Title: Bacillus subtilis yyaL Uncharacterized protein YyaL

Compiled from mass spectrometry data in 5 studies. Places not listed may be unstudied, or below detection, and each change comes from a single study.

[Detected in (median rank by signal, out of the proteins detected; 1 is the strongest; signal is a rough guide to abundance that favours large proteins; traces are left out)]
- spores and germinating cells — rank 100 of 1500 (1 study)
- spores — rank 250 of 1500 (2 studies, 200 to 300)
- pellicle biofilm — rank 1300 of 2500 (1 study)

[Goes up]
- 3% ethanol (60 min) vs untreated, in rsbRA/rsbS stop-codon strain [Bacillus subtilis PY79 cells with stop codons in rsbRA and rsbS and deletion of other stressosome components]: quantified only in Stop ethanol (n=3)
- 32 h vs 8 h of biofilm growth [pellicle biofilm of Bacillus subtilis NCIB 3610]: 1.6× (n=3)